# Delta-sarcoglycan (Sgcd), Mus musculus

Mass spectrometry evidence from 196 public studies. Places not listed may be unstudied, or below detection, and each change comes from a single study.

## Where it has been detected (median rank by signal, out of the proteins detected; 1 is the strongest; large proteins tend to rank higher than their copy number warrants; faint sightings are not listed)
- thoracic aorta — #330 of 7900 (1 study)
- tendon — #340 of 3000 (2 studies, 99 to 570)
- aortic root — #310 of 2400 (1 study)
- intestinal smooth muscle — #190 of 960 (1 study)
- nucleus pulposus — #460 of 4300 (1 study)
- superior mesenteric artery — #370 of 2400 (1 study)
- aorta — #420 of 2800 (6 studies, 290 to 580)
- gonadal white adipocytes — #740 of 7600 (1 study)
- subcutaneous adipose tissue — #720 of 6200 (2 studies, 520 to 930)
- left atrium — #670 of 5300 (2 studies, 520 to 830)
- right atrium — #710 of 5500 (2 studies, 550 to 870)
- aortic arch — #420 of 1900 (2 studies, 300 to 550)
- muscle-tendon junction — #570 of 3400 (1 study)
- gonadal adipose tissue — #790 of 6400 (1 study)
- sciatic nerve — #740 of 5500 (6 studies, 540 to 1600)
- visceral adipose tissue — #840 of 6300 (2 studies, 630 to 1100)
- dorsal root ganglion — #970 of 7900 (3 studies, 960 to 1100)
- left ventricle — #750 of 4700 (6 studies, 450 to 1100)
- subcutaneous white adipose tissue — #860 of 6100 (3 studies, 770 to 1200)
- tibialis anterior muscle — #620 of 3000 (1 study)
- extensor digitorum longus muscle — #670 of 3400 (2 studies, 570 to 770)
- flexor digitorum brevis muscle — #480 of 1700 (1 study)
- adipose tissue — #960 of 6500 (1 study)
- heart left ventricle — #640 of 2900 (7 studies, 230 to 1300)
- right ventricle — #830 of 4800 (4 studies, 550 to 1100)
- soleus muscle — #880 of 4200 (7 studies, 640 to 1100)
- heart — #810 of 3500 (34 studies, middle half 640 to 930)
- gastrocnemius muscle — #810 of 3400 (5 studies, 480 to 1400)
- fibroblasts — #1300 of 7900 (1 study)
- skeletal muscle fibers — #580 of 1700 (2 studies, 530 to 620)
- epididymal white adipose tissue — #1000 of 4800 (5 studies, 700 to 1300)
- muscle — #880 of 3500 (2 studies, 680 to 1100)
- gonadal white adipose tissue — #480 of 1000 (1 study)
- quadriceps muscle — #830 of 3100 (3 studies, 820 to 1500)
- heart infarct border zone — #830 of 2900 (1 study)
- skeletal muscle — #900 of 3300 (15 studies, middle half 710 to 1100)
- cardiomyocytes — #700 of 1800 (3 studies, 460 to 800)
- large intestine — #1600 of 7300 (1 study)
- brown adipose tissue — #1300 of 4300 (11 studies, middle half 1100 to 1500)
- small mesenteric artery — #630 of 1100 (1 study)
- stomach — #1800 of 7700 (3 studies, 980 to 3100)
- diaphragm — #1600 of 6100 (1 study)
- intestinal crypt (Paneth cell-enriched) — #690 of 1000 (1 study)
- triceps brachii muscle — #980 of 2000 (1 study)
- rectus femoris muscle — #1200 of 2700 (1 study)
- calvarial osteoblasts — #1700 of 4800 (1 study)
- embryonic fibroblasts — #2000 of 6400 (11 studies, middle half 1800 to 3400)
- colon — #1600 of 3700 (10 studies, middle half 1300 to 2100)
- lung — #2100 of 6300 (15 studies, middle half 1200 to 2800)
- peripheral nerve — #1400 of 2900 (1 study)
- tenocytes — #2200 of 6200 (1 study)
- jejunum — #2600 of 7600 (2 studies, 1600 to 3600)
- back skin dermis — #1300 of 1900 (1 study)
- skin — #2300 of 5400 (2 studies, 1300 to 3400)
- lung fibroblasts — #2700 of 7100 (1 study)
- paw skin — #2700 of 6900 (2 studies, 2600 to 2800)
- small intestine — #2700 of 6900 (1 study)
- circle of Willis — #2100 of 4000 (1 study)
- cecum — #2100 of 4200 (1 study)
- spleen — #2900 of 7400 (6 studies, 1500 to 3700)
- cardiac outflow tract — #2700 of 6200 (1 study)
- prostate — #1900 of 3100 (2 studies, 1700 to 2100)
- mammary xenograft tumor (Homo sapiens with Mus musculus) — #3300 of 8100 (1 study)
- C2C12 cells — #3100 of 7200 (1 study)
- 3T3-L1 adipocytes — #2000 of 3000 (1 study)
- forepaw — #2200 of 3500 (1 study)
- embryo head — #3200 of 7400 (1 study)
- intestine — #3400 of 7800 (2 studies, 1500 to 5200)
- C2C12 myotubes — #2400 of 3800 (3 studies, 1700 to 2400)
- CD8+ T cells — #3700 of 7700 (1 study)
- cortex — #3600 of 6700 (1 study)
- ML-1 cells — #3800 of 7000 (1 study)
- distal colon — #3500 of 6000 (1 study)
- proximal colon — #3500 of 5900 (1 study)
- ileum — #3700 of 6100 (1 study)
- pericytes — #3400 of 5000 (1 study)
- lung tumor — #3800 of 5500 (1 study)
- NIH-3T3 cells — #4300 of 6800 (2 studies, 3900 to 4700)
- liver — #4700 of 7800 (5 studies, 2200 to 6300)
- kidney — #4700 of 7300 (2 studies, 2300 to 7200)
- ovary — #4900 of 7900 (1 study)
- brain — #4800 of 7400 (2 studies, 2600 to 7000)

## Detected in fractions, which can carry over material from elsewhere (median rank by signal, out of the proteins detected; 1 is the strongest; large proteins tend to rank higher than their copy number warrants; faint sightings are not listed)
- tail tendon, soluble fraction — #340 of 2600 (1 study)
- heart, decellularized extracellular matrix — #400 of 2600 (1 study)
- sciatic nerve, myelin — #270 of 1000 (1 study)
- heart, membranes — #540 of 3800 (2 studies, 470 to 610)
- heart left ventricle, soluble fraction — #660 of 5500 (1 study)
- MC3T3-E1 cells, matrix vesicles — #400 of 1600 (1 study)
- adipocytes, extracellular vesicles — #450 of 1800 (1 study)
- urinary bladder, integral membranes — #510 of 1800 (1 study)
- gonadal white adipocytes, culture medium — #1100 of 6900 (1 study)
- skeletal muscle, soluble fraction — #840 of 3100 (1 study)
- lung, extracellular vesicles — #780 of 2600 (1 study)
- C2C12 cells, nucleus — #1200 of 5800 (1 study)
- brown adipose tissue, mitochondria — #1100 of 4300 (1 study)

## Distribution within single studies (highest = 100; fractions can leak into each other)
- intestinal smooth muscle 100, intestinal crypt (Paneth cell-enriched) 27, intestinal villus 2
- gonadal adipose tissue 100, subcutaneous white adipose tissue 90, heart 74, stomach 71, down to brain 4
- sciatic nerve 100, dorsal root ganglion 59, paw skin 15, dorsal spinal cord 3

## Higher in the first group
- DSS colitis day 10 vs healthy [decellularized extracellular matrix of colon from mice]: 1.7-fold (n=5)
- CYLD-deficient vs wild-type, day 3 of reprogramming [mouse embryonic fibroblasts and early iPSC colonies during reprogramming with Yamanaka factors]: 1.6-fold (n=3)
- CYLD-deficient vs wild-type, day 4 of reprogramming [mouse embryonic fibroblasts and early iPSC colonies during reprogramming with Yamanaka factors]: 1.6-fold (n=3)
- day 21 vs day 7 of osteogenic differentiation [matrix vesicles isolated from extracellular matrix of MC3T3-E1 mouse osteoblast cultures]: 1.7-fold (n=3)
- Ndufs4 knockout vs non-targeting control [allograft tumors of mouse melanoma cells grown in C57BL/6 mice]: 1.8-fold (n=4)
- beta-cell Vps41 knockout vs floxed control [pancreatic islets of female mice]: 4.6-fold (n=3)
- 14-week-old vs 4-week-old females [sciatic nerve of C57BL/6J mice]: 1.5-fold (n=3)
- 4 weeks vs 1 week of age [spleen of C57BL/6J mice]: 2-fold (n=10)
- 8 weeks vs 4 weeks of age [spleen of C57BL/6J mice]: 1.8-fold (n=10)

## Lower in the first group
- high-fat diet vs normal chow diet [aorta arch of adult male Ldlr-/- mice]: 2.1-fold (n=5)
- angiotensin II infusion vs saline [aorta segments of adult male Apoe-/- mice]: 1.8-fold (n=48)
- angiotensin II infusion vs saline [aorta segments of adult male Ldlr-/- mice]: 1.8-fold (n=48)
- high-fat diet vs regular chow diet, 6 months [aorta of Ldlr-deficient mice]: 2.4-fold (n=4)
- day 3 vs day 0 of reprogramming, wild-type [mouse embryonic fibroblasts and early iPSC colonies during reprogramming with Yamanaka factors]: 4.9-fold (n=3)
- day 3 vs day 0 of reprogramming, CYLD-deficient [mouse embryonic fibroblasts and early iPSC colonies during reprogramming with Yamanaka factors]: 3.4-fold (n=3)
- 8 weeks high-fat diet vs 8 weeks regular chow [epididymal visceral white adipose tissue of mice]: 5.3-fold (n=5)
- 4 weeks high-fat diet then 4 weeks chow vs 8 weeks regular chow [epididymal visceral white adipose tissue of mice]: 8.1-fold (n=5)
- medium from Atg7 knockout adipocytes vs medium from wild type adipocytes, both on high-fat diet [medium conditioned for 24 h by gonadal white adipose tissue adipocytes from high-fat-diet-fed mice]: 2.6-fold (n=4)
- bleomycin vs saline, in Vcan heterozygous mice [lung tissue of mice]: 1.9-fold (n=3)
- old vs young [FACS-sorted muscle stem cells (satellite cells) from hindlimb muscle of mice]: 1.9-fold (n=8)
- spared nerve injury vs sham surgery, 14 days after [sciatic nerve of 4-week-old male mice]: 1.5-fold (n=6)
- high-fat diet vs control diet [visceral white adipose tissue of adult male C57BL/6 mice]: 1.7-fold (n=6)

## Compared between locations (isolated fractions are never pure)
- dorsal spinal cord vs dorsal root ganglia [Mus musculus]: 23-fold lower (n=6)
- crypt region (Paneth cell-enriched) vs smooth muscle [laser-capture microdissected regions of mouse small intestine]: 3.5-fold lower (n=3)
- lung vs liver, ZT7 [Mus musculus nuclear extract]: quantified only in Lung ZT7 (n=3)
- lung vs liver, ZT10 [Mus musculus nuclear extract]: quantified only in Lung ZT10 (n=3)